Title: LOC100811383, DUF3700 domain-containing protein, Glycine max

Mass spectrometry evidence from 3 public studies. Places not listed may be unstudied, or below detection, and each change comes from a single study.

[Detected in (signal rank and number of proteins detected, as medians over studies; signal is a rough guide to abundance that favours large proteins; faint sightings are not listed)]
root | no. 2000 of 5500 (1 study)
alternative protein food | no. 2300 of 4300 (1 study)
radicle | no. 1900 of 3100 (1 study)

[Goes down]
roots including hypocotyl of 4-day-old soybean seedlings, cultivar Enrei | flooding (2 days) vs non-flooded, in wild type | 1.7-fold (n=3)